Fluvastatin effect on LPS plus IL-4 activated mouse splenic B cells in cholesterol-depleted medium

Mouse splenic B cells were stimulated for 24 hours with lipopolysaccharide and interleukin-4 in medium made with lipoprotein-depleted serum, with or without fluvastatin pre-treatment. Without serum lipoproteins the cells cannot take up cholesterol from outside. The statin additionally blocks HMG-CoA reductase, restricting both cholesterol synthesis and protein prenylation.

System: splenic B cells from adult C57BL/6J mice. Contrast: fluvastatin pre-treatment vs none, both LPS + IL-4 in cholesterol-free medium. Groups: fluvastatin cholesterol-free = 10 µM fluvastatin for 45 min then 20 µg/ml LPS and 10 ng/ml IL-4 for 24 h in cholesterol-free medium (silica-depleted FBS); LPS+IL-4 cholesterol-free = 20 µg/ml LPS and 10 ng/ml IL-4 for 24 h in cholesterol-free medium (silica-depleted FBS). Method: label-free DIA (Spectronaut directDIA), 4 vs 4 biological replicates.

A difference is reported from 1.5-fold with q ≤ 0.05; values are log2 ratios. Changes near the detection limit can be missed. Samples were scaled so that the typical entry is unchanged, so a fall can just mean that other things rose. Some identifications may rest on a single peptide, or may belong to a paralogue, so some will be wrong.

Of 6556 proteins compared, 73 were higher and 121 lower in “fluvastatin cholesterol-free” than in “LPS+IL-4 cholesterol-free”.

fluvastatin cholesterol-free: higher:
{"gene": "Tmem59", "protein name": "Transmembrane protein 59", "log2 ratio": "+2.5", "q": 0.01}
{"gene": "Jak2", "protein name": "Tyrosine-protein kinase JAK2", "log2 ratio": "+2.1", "q": 0.04}
{"gene": "Sell", "protein name": "L-selectin", "log2 ratio": "+2.1", "q": 0.03}
{"gene": "Itm2b", "protein name": "Integral membrane protein 2B", "log2 ratio": "+2.0", "q": 0.005}
{"gene": "Ndfip1", "protein name": "NEDD4 family-interacting protein 1", "log2 ratio": "+2.0", "q": 0.01}
{"gene": "Cst3", "protein name": "Cystatin-C", "log2 ratio": "+1.9", "q": 0.01}
{"gene": "Rabac1", "protein name": "Prenylated Rab acceptor protein 1", "log2 ratio": "+1.6", "q": 0.05}
{"gene": "Ccr7", "protein name": "C-C chemokine receptor type 7", "log2 ratio": "+1.6", "q": 0.04}
{"gene": "Psap", "protein name": "Prosaposin", "log2 ratio": "+1.5", "q": 0.005}
{"gene": "Dgka", "protein name": "Diacylglycerol kinase alpha", "log2 ratio": "+1.5", "q": 0.02}
{"gene": "Calcoco1", "protein name": "Calcium-binding and coiled-coil domain-containing protein 1", "log2 ratio": "+1.4", "q": 0.03}
{"gene": "Adgre5", "protein name": "Adhesion G protein-coupled receptor E5", "log2 ratio": "+1.4", "q": 0.007}
{"gene": "Ms4a6c", "protein name": "Membrane-spanning 4-domains subfamily A member 6C", "log2 ratio": "+1.2", "q": 0.05}
{"gene": "H2bc26/H2bu2", "protein name": "Histone H2B type 3-B", "log2 ratio": "+1.2", "q": 0.01}
{"gene": "Serinc3", "protein name": "Serine incorporator 3", "log2 ratio": "+1.2", "q": 0.008}
{"gene": "Cd74", "protein name": "H-2 class II histocompatibility antigen gamma chain", "log2 ratio": "+1.1", "q": 0.007}
{"gene": "Slc38a2", "protein name": "Sodium-coupled neutral amino acid symporter 2", "log2 ratio": "+1.1", "q": 0.01}
{"gene": "Cd83", "protein name": "CD83 antigen", "log2 ratio": "+1.1", "q": 0.008}
{"gene": "Mlxip", "protein name": "MLX-interacting protein", "log2 ratio": "+1.1", "q": 0.04}
{"gene": "Asap2", "protein name": "Arf-GAP with SH3 domain, ANK repeat and PH domain-containing protein 2", "log2 ratio": "+1.1", "q": 0.04}
{"gene": "Kdsr", "protein name": "3-ketodihydrosphingosine reductase", "log2 ratio": "+1.1", "q": 0.03}
{"gene": "Lrrc8c", "protein name": "Volume-regulated anion channel subunit LRRC8C", "log2 ratio": "+1.1", "q": 0.008}
{"gene": "Scpep1", "protein name": "Retinoid-inducible serine carboxypeptidase", "log2 ratio": "+1.0", "q": 0.01}
{"gene": "Ptbp2", "protein name": "Polypyrimidine tract-binding protein 2", "log2 ratio": "+1.0", "q": 0.04}
{"gene": "Kras", "protein name": "GTPase KRas", "log2 ratio": "+1.0", "q": 0.02}
{"gene": "Ctsd", "protein name": "Cathepsin D", "log2 ratio": "+1.0", "q": 0.05}
{"gene": "Tgfbr2", "protein name": "TGF-beta receptor type-2", "log2 ratio": "+0.9", "q": 0.01}
{"gene": "mt-Nd2", "protein name": "NADH-ubiquinone oxidoreductase chain 2", "log2 ratio": "+0.9", "q": 0.03}
{"gene": "Il21r", "protein name": "Interleukin-21 receptor", "log2 ratio": "+0.9", "q": 0.04}
{"gene": "Rdh11", "protein name": "Retinol dehydrogenase 11", "log2 ratio": "+0.9", "q": 0.02}
{"gene": "Pck2", "protein name": "Phosphoenolpyruvate carboxykinase [GTP], mitochondrial", "log2 ratio": "+0.8", "q": 0.007}
{"gene": "Cldnd1", "protein name": "Claudin domain-containing protein 1", "log2 ratio": "+0.8", "q": 0.01}
{"gene": "Kct2", "protein name": "Keratinocyte-associated transmembrane protein 2", "log2 ratio": "+0.8", "q": 0.03}
{"gene": "Bak1", "protein name": "Bcl-2 homologous antagonist/killer", "log2 ratio": "+0.8", "q": 0.02}
{"gene": "Erg28", "protein name": "Ergosterol biosynthetic protein 28 homolog", "log2 ratio": "+0.8", "q": 0.03}
{"gene": "Ctsa", "protein name": "Lysosomal protective protein", "log2 ratio": "+0.8", "q": 0.02}
{"gene": "Nsdhl", "protein name": "Sterol-4-alpha-carboxylate 3-dehydrogenase, decarboxylating", "log2 ratio": "+0.8", "q": 0.01}
{"gene": "Znf740", "protein name": "Zinc finger protein 740", "log2 ratio": "+0.8", "q": 0.04}
{"gene": "Hsdl1", "protein name": "Inactive hydroxysteroid dehydrogenase-like protein 1", "log2 ratio": "+0.8", "q": 0.05}
{"gene": "Il2ra", "protein name": "Interleukin-2 receptor subunit alpha", "log2 ratio": "+0.7", "q": 0.04}
{"gene": "Ebp", "protein name": "3-beta-hydroxysteroid-Delta(8),Delta(7)-isomerase", "log2 ratio": "+0.7", "q": 0.02}
{"gene": "Hmgcr", "protein name": "3-hydroxy-3-methylglutaryl-coenzyme A reductase", "log2 ratio": "+0.7", "q": 0.01}
{"gene": "H2bc7/H2bc12", "protein name": "Histone H2B type 1-F/J/L", "log2 ratio": "+0.7", "q": 0.04}
{"gene": "P01631", "protein name": "Ig kappa chain V-II region 26-10", "log2 ratio": "+0.7", "q": 0.008}
{"gene": "Hsd17b12", "protein name": "Very-long-chain 3-oxoacyl-CoA reductase", "log2 ratio": "+0.7", "q": 0.01}
{"gene": "Cyp51a1", "protein name": "Lanosterol 14-alpha demethylase", "log2 ratio": "+0.7", "q": 0.01}
{"gene": "Tprg1l", "protein name": "Tumor protein p63-regulated gene 1-like protein", "log2 ratio": "+0.7", "q": 0.02}
{"gene": "Cd69", "protein name": "Early activation antigen CD69", "log2 ratio": "+0.7", "q": 0.008}
{"gene": "Fcer2", "protein name": "Low affinity immunoglobulin epsilon Fc receptor", "log2 ratio": "+0.7", "q": 0.01}
{"gene": "Ugcg", "protein name": "Ceramide glucosyltransferase", "log2 ratio": "+0.7", "q": 0.03}
{"gene": "Ech1", "protein name": "Delta(3,5)-Delta(2,4)-dienoyl-CoA isomerase, mitochondrial", "log2 ratio": "+0.7", "q": 0.02}
{"gene": "Ldlr", "protein name": "Low-density lipoprotein receptor", "log2 ratio": "+0.7", "q": 0.02}
{"gene": "Syvn1", "protein name": "E3 ubiquitin-protein ligase synoviolin", "log2 ratio": "+0.7", "q": 0.01}
{"gene": "Mtnd4", "protein name": "NADH-ubiquinone oxidoreductase chain 4", "log2 ratio": "+0.7", "q": 0.05}
{"gene": "Map1lc3b", "protein name": "Microtubule-associated protein 1 light chain 3 beta", "log2 ratio": "+0.7", "q": 0.02}
{"gene": "Sqle", "protein name": "Squalene monooxygenase", "log2 ratio": "+0.7", "q": 0.03}
{"gene": "Atp5me", "protein name": "ATP synthase F(0) complex subunit e, mitochondrial", "log2 ratio": "+0.7", "q": 0.01}
{"gene": "Eef1a2", "protein name": "Elongation factor 1-alpha 2", "log2 ratio": "+0.6", "q": 0.04}
{"gene": "Dhcr7", "protein name": "7-dehydrocholesterol reductase", "log2 ratio": "+0.6", "q": 0.02}
{"gene": "Atp5po", "protein name": "ATP synthase peripheral stalk subunit OSCP, mitochondrial", "log2 ratio": "+0.6", "q": 0.01}
{"gene": "Lemd2", "protein name": "LEM domain-containing protein 2", "log2 ratio": "+0.6", "q": 0.03}
{"gene": "H3c1", "protein name": "Histone H3.1", "log2 ratio": "+0.6", "q": 0.04}
{"gene": "Vim", "protein name": "Vimentin", "log2 ratio": "+0.6", "q": 0.03}
{"gene": "Slc7a6", "protein name": "Y+L amino acid transporter 2", "log2 ratio": "+0.6", "q": 0.02}
{"gene": "Dhcr24", "protein name": "Delta(24)-sterol reductase", "log2 ratio": "+0.6", "q": 0.01}
{"gene": "Stx5", "protein name": "Syntaxin-5", "log2 ratio": "+0.6", "q": 0.04}
{"gene": "Dhrs7", "protein name": "Dehydrogenase/reductase SDR family member 7", "log2 ratio": "+0.6", "q": 0.04}
{"gene": "Pld3", "protein name": "5'-3' exonuclease PLD3", "log2 ratio": "+0.6", "q": 0.05}
{"gene": "Ctsc", "protein name": "Dipeptidyl peptidase 1", "log2 ratio": "+0.6", "q": 0.05}
{"gene": "Hvcn1", "protein name": "Voltage-gated hydrogen channel 1", "log2 ratio": "+0.6", "q": 0.03}
{"gene": "Slc27a4", "protein name": "Long-chain fatty acid transport protein 4", "log2 ratio": "+0.6", "q": 0.04}
{"gene": "Acox3", "protein name": "Peroxisomal acyl-coenzyme A oxidase 3", "log2 ratio": "+0.6", "q": 0.05}

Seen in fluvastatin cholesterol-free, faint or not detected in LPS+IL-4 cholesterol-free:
{"symbol": "Rhob", "description": "Rho-related GTP-binding protein RhoB", "replicates detected": "4/4"}

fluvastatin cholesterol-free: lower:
{"gene name": "Cip2a", "protein name": "Protein CIP2A", "log2 ratio": -3.8, "q": 0.007}
{"gene name": "Cit", "protein name": "Citron Rho-interacting kinase", "log2 ratio": -3.8, "q": 0.02}
{"gene name": "Kif20a", "protein name": "Kinesin-like protein KIF20A", "log2 ratio": -3.3, "q": 0.008}
{"gene name": "Ifih1", "protein name": "Interferon-induced helicase C domain-containing protein 1", "log2 ratio": -3.0, "q": 0.01}
{"gene name": "Ttk", "protein name": "Dual specificity protein kinase TTK", "log2 ratio": -2.9, "q": 0.04}
{"gene name": "Kntc1", "protein name": "Kinetochore-associated protein 1", "log2 ratio": -2.8, "q": 0.007}
{"gene name": "Racgap1", "protein name": "Rac GTPase-activating protein 1", "log2 ratio": -2.6, "q": 0.02}
{"gene name": "Sufu", "protein name": "Suppressor of fused homolog", "log2 ratio": -2.4, "q": 0.03}
{"gene name": "Fam111a", "protein name": "Serine protease FAM111A", "log2 ratio": -2.4, "q": 0.04}
{"gene name": "Herc6", "protein name": "E3 ISG15--protein ligase Herc6", "log2 ratio": -2.4, "q": 0.008}
{"gene name": "Cdc6", "protein name": "Cell division control protein 6 homolog", "log2 ratio": -2.4, "q": 0.01}
{"gene name": "Ppp1r16b", "protein name": "Protein phosphatase 1 regulatory inhibitor subunit 16B", "log2 ratio": -2.4, "q": 0.04}
{"gene name": "Cenph", "protein name": "Centromere protein H", "log2 ratio": -2.4, "q": 0.03}
{"gene name": "Pbk", "protein name": "Lymphokine-activated killer T-cell-originated protein kinase", "log2 ratio": -2.2, "q": 0.01}
{"gene name": "Tlr7", "protein name": "Toll-like receptor 7", "log2 ratio": -2.2, "q": 0.03}
{"gene name": "Tnfrsf8", "protein name": "Tumor necrosis factor receptor superfamily member 8", "log2 ratio": -2.1, "q": 0.04}
{"gene name": "Qsox2", "protein name": "Sulfhydryl oxidase 2", "log2 ratio": -2.0, "q": 0.005}
{"gene name": "Tbc1d7", "protein name": "TBC1 domain family member 7", "log2 ratio": -2.0, "q": 0.04}
{"gene name": "Trim21", "protein name": "E3 ubiquitin-protein ligase TRIM21", "log2 ratio": -1.8, "q": 0.04}
{"gene name": "Sema4b", "protein name": "Semaphorin-4B", "log2 ratio": -1.8, "q": 0.04}
{"gene name": "Wee1", "protein name": "Wee1-like protein kinase", "log2 ratio": -1.8, "q": 0.05}
{"gene name": "Ifit1", "protein name": "Antiviral innate immune response effector IFIT1", "log2 ratio": -1.8, "q": 0.03}
{"gene name": "Cuedc2", "protein name": "CUE domain-containing protein 2", "log2 ratio": -1.7, "q": 0.04}
{"gene name": "Ilrun", "protein name": "Protein ILRUN", "log2 ratio": -1.6, "q": 0.03}
{"gene name": "Ptp4a3", "protein name": "Protein tyrosine phosphatase type IVA 3", "log2 ratio": -1.6, "q": 0.03}
{"gene name": "Zwilch", "protein name": "Protein zwilch homolog", "log2 ratio": -1.6, "q": 0.04}
{"gene name": "Nprl3", "protein name": "GATOR1 complex protein NPRL3", "log2 ratio": -1.6, "q": 0.03}
{"gene name": "Ckap2", "protein name": "Cytoskeleton-associated protein 2", "log2 ratio": -1.6, "q": 0.02}
{"gene name": "Diaph3", "protein name": "Protein diaphanous homolog 3", "log2 ratio": -1.6, "q": 0.02}
{"gene name": "Rad51ap1", "protein name": "RAD51-associated protein 1", "log2 ratio": -1.5, "q": 0.01}
{"gene name": "Slfn9", "protein name": "Schlafen family member 9", "log2 ratio": -1.5, "q": 0.04}
{"gene name": "Gtse1", "protein name": "G2 and S phase-expressed protein 1", "log2 ratio": -1.4, "q": 0.02}
{"gene name": "Atp6v1f", "protein name": "V-type proton ATPase subunit F", "log2 ratio": -1.4, "q": 0.03}
{"gene name": "Rbl1", "protein name": "Retinoblastoma-like protein 1", "log2 ratio": -1.4, "q": 0.04}
{"gene name": "Tcf3", "protein name": "Transcription factor E2-alpha", "log2 ratio": -1.4, "q": 0.05}
{"gene name": "Lgals9", "protein name": "Galectin-9", "log2 ratio": -1.4, "q": 0.02}
{"gene name": "Cep55", "protein name": "Centrosomal protein of 55 kDa", "log2 ratio": -1.4, "q": 0.03}
{"gene name": "Naa20", "protein name": "N-alpha-acetyltransferase 20", "log2 ratio": -1.4, "q": 0.04}
{"gene name": "Fam91a1", "protein name": "Protein FAM91A1", "log2 ratio": -1.3, "q": 0.05}
{"gene name": "Ncaph", "protein name": "Condensin complex subunit 2", "log2 ratio": -1.3, "q": 0.01}
{"gene name": "Focad", "protein name": "Focadhesin", "log2 ratio": -1.3, "q": 0.02}
{"gene name": "Mov10", "protein name": "Putative helicase MOV-10", "log2 ratio": -1.3, "q": 0.04}
{"gene name": "Cdc45", "protein name": "Cell division control protein 45 homolog", "log2 ratio": -1.3, "q": 0.008}
{"gene name": "Rpa3", "protein name": "Replication protein A 14 kDa subunit", "log2 ratio": -1.3, "q": 0.03}
{"gene name": "Eif2ak2", "protein name": "Interferon-induced, double-stranded RNA-activated protein kinase", "log2 ratio": -1.3, "q": 0.02}
{"gene name": "Mdp1", "protein name": "Magnesium-dependent phosphatase 1", "log2 ratio": -1.2, "q": 0.04}
{"gene name": "Rrn3", "protein name": "RNA polymerase I-specific transcription initiation factor RRN3", "log2 ratio": -1.2, "q": 0.01}
{"gene name": "Edrf1", "protein name": "Erythroid differentiation-related factor 1", "log2 ratio": -1.2, "q": 0.05}
{"gene name": "Rnf25", "protein name": "E3 ubiquitin-protein ligase RNF25", "log2 ratio": -1.2, "q": 0.01}
{"gene name": "Smc2", "protein name": "Structural maintenance of chromosomes protein 2", "log2 ratio": -1.2, "q": 0.001}
{"gene name": "Ercc6l", "protein name": "DNA excision repair protein ERCC-6-like", "log2 ratio": -1.2, "q": 0.007}
{"gene name": "Tti1", "protein name": "TELO2-interacting protein 1 homolog", "log2 ratio": -1.2, "q": 0.04}
{"gene name": "Ankmy2", "protein name": "Ankyrin repeat and MYND domain-containing protein 2", "log2 ratio": -1.1, "q": 0.04}
{"gene name": "Trim32", "protein name": "E3 ubiquitin-protein ligase TRIM32", "log2 ratio": -1.1, "q": 0.03}
{"gene name": "Mcm8", "protein name": "DNA helicase MCM8", "log2 ratio": -1.1, "q": 0.04}
{"gene name": "Wdr44", "protein name": "WD repeat-containing protein 44", "log2 ratio": -1.1, "q": 0.01}
{"gene name": "Mthfsd", "protein name": "Methenyltetrahydrofolate synthase domain-containing protein", "log2 ratio": -1.1, "q": 0.03}
{"gene name": "Dhx58", "protein name": "ATP-dependent RNA helicase DHX58", "log2 ratio": -1.1, "q": 0.01}
{"gene name": "Ncapd3", "protein name": "Condensin-2 complex subunit D3", "log2 ratio": -1.1, "q": 0.04}
{"gene name": "Prkdc", "protein name": "DNA-dependent protein kinase catalytic subunit", "log2 ratio": -1.1, "q": 0.01}
{"gene name": "Isg15", "protein name": "Ubiquitin-like protein ISG15", "log2 ratio": -1.1, "q": 0.04}
{"gene name": "Ndc80", "protein name": "Kinetochore protein NDC80 homolog", "log2 ratio": -1.0, "q": 0.04}
{"gene name": "Rbsn", "protein name": "Rabenosyn-5", "log2 ratio": -1.0, "q": 0.04}
{"gene name": "Uchl3", "protein name": "Ubiquitin carboxyl-terminal hydrolase isozyme L3", "log2 ratio": -1.0, "q": 0.03}
{"gene name": "Ncapg", "protein name": "E9Non-SMC condensin I complex, subunit G", "log2 ratio": -1.0, "q": 0.03}
{"gene name": "Cdk4", "protein name": "Cyclin-dependent kinase 4", "log2 ratio": -1.0, "q": 0.007}
{"gene name": "Eif3k", "protein name": "Eukaryotic translation initiation factor 3 subunit K", "log2 ratio": -1.0, "q": 0.02}
{"gene name": "Bola2", "protein name": "BolA-like protein 2", "log2 ratio": -1.0, "q": 0.04}
{"gene name": "Rnf213", "protein name": "E3 ubiquitin-protein ligase RNF213", "log2 ratio": -1.0, "q": 0.01}
{"gene name": "Lcmt1", "protein name": "A0A0U1Leucine carboxyl methyltransferase 1", "log2 ratio": -0.9, "q": 0.01}
{"gene name": "Mindy3", "protein name": "Ubiquitin carboxyl-terminal hydrolase MINDY-3", "log2 ratio": -0.9, "q": 0.04}
{"gene name": "Blm", "protein name": "RecQ-like DNA helicase BLM", "log2 ratio": -0.9, "q": 0.04}
{"gene name": "Map3k4", "protein name": "Mitogen-activated protein kinase kinase kinase 4", "log2 ratio": -0.9, "q": 0.04}
{"gene name": "Rap2b", "protein name": "Ras-related protein Rap-2b", "log2 ratio": -0.9, "q": 0.04}
{"gene name": "Ralgapa1", "protein name": "Ral GTPase-activating protein subunit alpha-1", "log2 ratio": -0.9, "q": 0.03}
{"gene name": "Nkapd1", "protein name": "E9NKAP domain containing 1", "log2 ratio": -0.9, "q": 0.05}
{"gene name": "Aasdhppt", "protein name": "L-aminoadipate-semialdehyde dehydrogenase-phosphopantetheinyl transferase", "log2 ratio": -0.9, "q": 0.01}
{"gene name": "Sik3", "protein name": "Serine/threonine-protein kinase SIK3", "log2 ratio": -0.9, "q": 0.01}
{"gene name": "Abracl", "protein name": "Costars family protein ABRACL", "log2 ratio": -0.9, "q": 0.03}
{"gene name": "Mif", "protein name": "Macrophage migration inhibitory factor", "log2 ratio": -0.9, "q": 0.02}
{"gene name": "Shq1", "protein name": "Protein SHQ1 homolog", "log2 ratio": -0.9, "q": 0.03}
{"gene name": "Chek1", "protein name": "Serine/threonine-protein kinase Chk1", "log2 ratio": -0.9, "q": 0.05}
{"gene name": "Nde1", "protein name": "Nuclear distribution protein nudE homolog 1", "log2 ratio": -0.8, "q": 0.04}
{"gene name": "Elmo2", "protein name": "Engulfment and cell motility protein 2", "log2 ratio": -0.8, "q": 0.05}
{"gene name": "Copz1", "protein name": "Coatomer subunit zeta-1", "log2 ratio": -0.8, "q": 0.04}
{"gene name": "Appbp2", "protein name": "Amyloid protein-binding protein 2", "log2 ratio": -0.8, "q": 0.02}
{"gene name": "Mad2l1", "protein name": "Mitotic spindle assembly checkpoint protein MAD2A", "log2 ratio": -0.8, "q": 0.03}
{"gene name": "Timeless", "protein name": "Protein timeless homolog", "log2 ratio": -0.8, "q": 0.03}
{"gene name": "Casp2", "protein name": "Caspase-2", "log2 ratio": -0.8, "q": 0.04}
{"gene name": "Slfn2", "protein name": "Schlafen family member 2", "log2 ratio": -0.8, "q": 0.01}
{"gene name": "Rbis", "protein name": "Ribosomal biogenesis factor", "log2 ratio": -0.8, "q": 0.03}
{"gene name": "Parp14", "protein name": "Protein mono-ADP-ribosyltransferase PARP14", "log2 ratio": -0.7, "q": 0.03}
{"gene name": "Hint1", "protein name": "Adenosine 5'-monophosphoramidase HINT1", "log2 ratio": -0.7, "q": 0.01}
{"gene name": "Mif4gd", "protein name": "MIF4G domain-containing protein", "log2 ratio": -0.7, "q": 0.04}
{"gene name": "Klhdc4", "protein name": "Kelch domain-containing protein 4", "log2 ratio": -0.7, "q": 0.02}
{"gene name": "Dicer1", "protein name": "Endoribonuclease Dicer", "log2 ratio": -0.7, "q": 0.01}
{"gene name": "Inf2", "protein name": "Inverted formin-2", "log2 ratio": -0.7, "q": 0.04}
{"gene name": "Trip13", "protein name": "Pachytene checkpoint protein 2 homolog", "log2 ratio": -0.7, "q": 0.02}
{"gene name": "Gmds", "protein name": "GDP-mannose 4,6 dehydratase", "log2 ratio": -0.7, "q": 0.02}
{"gene name": "Naa16", "protein name": "N-alpha-acetyltransferase 16, NatA auxiliary subunit", "log2 ratio": -0.7, "q": 0.01}
{"gene name": "Psme4", "protein name": "Proteasome activator complex subunit 4", "log2 ratio": -0.7, "q": 0.03}
{"gene name": "Gm12250", "protein name": "Interferon-gamma-inducible GTPase 10", "log2 ratio": -0.7, "q": 0.04}
{"gene name": "Mon1b", "protein name": "Vacuolar fusion protein MON1 homolog B", "log2 ratio": -0.7, "q": 0.04}
{"gene name": "Orc5", "protein name": "Origin recognition complex subunit 5", "log2 ratio": -0.7, "q": 0.04}
{"gene name": "Msto1", "protein name": "Protein misato homolog 1", "log2 ratio": -0.7, "q": 0.02}
{"gene name": "Fcho1", "protein name": "F-BAR domain only protein 1", "log2 ratio": -0.7, "q": 0.02}
{"gene name": "E2f4", "protein name": "Transcription factor E2F4", "log2 ratio": -0.7, "q": 0.03}
{"gene name": "Sorl1", "protein name": "Sortilin-related receptor", "log2 ratio": -0.7, "q": 0.02}
{"gene name": "Hbs1l", "protein name": "HBS1-like protein", "log2 ratio": -0.7, "q": 0.03}
{"gene name": "Rpsa", "protein name": "Small ribosomal subunit protein uS2", "log2 ratio": -0.7, "q": 0.04}
{"gene name": "Gna13", "protein name": "Guanine nucleotide-binding protein subunit alpha-13", "log2 ratio": -0.6, "q": 0.01}
{"gene name": "Ltn1", "protein name": "E3 ubiquitin-protein ligase listerin", "log2 ratio": -0.6, "q": 0.02}
{"gene name": "Parp9", "protein name": "Protein mono-ADP-ribosyltransferase PARP9", "log2 ratio": -0.6, "q": 0.01}
{"gene name": "Psmb2", "protein name": "Proteasome subunit beta type-2", "log2 ratio": -0.6, "q": 0.04}
{"gene name": "Eif3f", "protein name": "Eukaryotic translation initiation factor 3 subunit F", "log2 ratio": -0.6, "q": 0.05}
{"gene name": "Wdr6", "protein name": "tRNA (34-2'-O)-methyltransferase regulator WDR6", "log2 ratio": -0.6, "q": 0.04}
{"gene name": "Tti2", "protein name": "TELO2-interacting protein 2", "log2 ratio": -0.6, "q": 0.04}
{"gene name": "Snf8", "protein name": "Vacuolar-sorting protein SNF8", "log2 ratio": -0.6, "q": 0.03}
{"gene name": "Txnl4a", "protein name": "Thioredoxin-like protein 4A", "log2 ratio": -0.6, "q": 0.04}
{"gene name": "Taf2", "protein name": "Transcription initiation factor TFIID subunit 2", "log2 ratio": -0.6, "q": 0.05}
{"gene name": "Ipo11", "protein name": "Importin-11", "log2 ratio": -0.6, "q": 0.03}

Mitosis and DNA-replication proteins such as CIP2A, citron kinase, KIF20A, TTK, CDC6 and PBK fall sharply, while L-selectin and CCR7, typical of resting B cells, rise. Several interferon-induced proteins (IFIH1, HERC6, IFIT1, TRIM21) are also lower. The increase in cystatin C, prosaposin and cathepsin D may partly reflect a relatively larger share of the few contaminating myeloid cells in a culture where B cell growth is impaired.